Proteins co-purifying with endogenously tagged CSA in human HCT116 cells

CSA (ERCC8) is the substrate receptor of a cullin-RING ubiquitin ligase, built with DDB1, CUL4A/B and RBX1, that starts transcription-coupled nucleotide excision repair when RNA polymerase II stalls at DNA damage. CSA was tagged at its own gene locus with mClover, a GFP variant, in HCT116 colorectal cancer cells. It was pulled down with GFP-binding beads from chromatin-enriched extracts and compared with the same pull-down from untagged parental cells. Mock-treated and UV-irradiated samples are combined here.

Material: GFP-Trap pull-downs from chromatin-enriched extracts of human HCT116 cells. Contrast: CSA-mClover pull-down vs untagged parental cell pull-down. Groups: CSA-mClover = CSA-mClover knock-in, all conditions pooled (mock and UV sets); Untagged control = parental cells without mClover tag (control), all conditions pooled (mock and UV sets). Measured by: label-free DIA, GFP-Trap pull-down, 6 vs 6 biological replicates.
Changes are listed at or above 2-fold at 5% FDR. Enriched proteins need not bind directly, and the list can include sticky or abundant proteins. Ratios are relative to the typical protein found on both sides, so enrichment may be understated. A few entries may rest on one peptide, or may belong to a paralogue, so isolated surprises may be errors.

Of 1676 proteins compared, 37 were enriched.

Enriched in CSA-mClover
Gene name	Fold change	Consistent replicates
DDB1	140×	6/6
CUL4A	120×	6/6
COPS8	76×	6/6
COPS2	72×	6/6
COPS4	56×	6/6
COPS7B	49×	6/6
ERCC8	33×	6/6
COPS5	32×	6/6
COPS3	30×	6/6
GPS1	28×	6/6
COPS6	20×	6/6
CUL4B	11×	6/6
CCT4	11×	6/6
CCT8	9.9×	6/6
COPS7A	9.5×	6/6
CCT5	9.4×	6/6
TCP1	8.6×	6/6
ERCC6	8.5×	6/6
CCT2	8.4×	6/6
CCT3	8×	6/6
CCT6A	8×	6/6
CCT7	7.1×	6/6
PDLIM5	5.3×	6/6
PFDN1	4.5×	6/6
VBP1	4.2×	6/6
SLC2A1	3.7×	6/6
CPSF7	3.5×	5/5
PSMC3IP	3.1×	6/6
CANX	2.7×	6/6
UBE2H	2.6×	6/6
TNS4	2.5×	6/6
HLA-A	2.4×	6/6
RNMT	2.3×	6/6
PYCR1	2.3×	6/6
POLR2C	2.2×	6/6
MCCC2	2.2×	6/6
ARGLU1	2×	6/6

The most enriched partners are the core ligase subunits DDB1, CUL4A and CUL4B, together with all COP9 signalosome subunits, which remove NEDD8 from cullins to switch the ligase off. Every subunit of the TRiC chaperonin and two prefoldin subunits also co-purify; TRiC helps CSA fold and enter the ligase. CSB (ERCC6), the repair partner that recruits CSA to stalled polymerase, is enriched as well.